Title: Pseudomonas putida 6,7-dihydropteridine reductase (nfnB)

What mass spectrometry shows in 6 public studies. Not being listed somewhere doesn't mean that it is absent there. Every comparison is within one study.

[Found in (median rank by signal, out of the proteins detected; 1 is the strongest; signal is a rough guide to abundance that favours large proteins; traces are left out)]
• cultured cells [#1200 of 2100 (5 studies, 1000 to 1400)]

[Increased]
• L-malate added to D-alanine vs D-alanine alone, in engineered Pseudomonas putida KT2440 strain grown in M9 minimal medium: 2.2× (n=3)
• isoprenol vs no isoprenol, in Pseudomonas putida KT2440 strain HGL0496 cultured in M9 glucose medium: 1.8× (n=3)
• isoprenol vs no isoprenol, in Pseudomonas putida KT2440 strain HGL0500 cultured in M9 glucose medium: 1.9× (n=3)
• isoprenol vs no isoprenol, in Pseudomonas putida KT2440 strain HGL0640 cultured in M9 glucose medium: 1.6× (n=3)
• 0.5 uM PQQ vs DMSO, start-phase culture, in Pseudomonas putida KT2440 cells: 2× (n=4)
• 50 uM PQQ vs DMSO, start-phase culture, in Pseudomonas putida KT2440 cells: 3× (n=4)